rplL (Large ribosomal subunit protein bL12), Francisella tularensis [A0Q868]

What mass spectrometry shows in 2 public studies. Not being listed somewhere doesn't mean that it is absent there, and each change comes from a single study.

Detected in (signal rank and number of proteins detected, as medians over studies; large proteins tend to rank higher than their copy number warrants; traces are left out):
cultured cells; no. 76 of 1300 (1 study)

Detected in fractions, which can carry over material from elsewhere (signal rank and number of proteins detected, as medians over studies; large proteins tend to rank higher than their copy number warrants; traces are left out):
cultured cells, membranes; no. 35 of 1100 (1 study)

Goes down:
lpxD1 null mutant vs wild type, both at 18 °C [membrane-enriched fraction of Francisella tularensis subsp. novicida U112 cultures]: 2.9× (n=3)
lpxD1 null mutant vs wild type, both at 21 °C [membrane-enriched fraction of Francisella tularensis subsp. novicida U112 cultures]: 1.9× (n=3)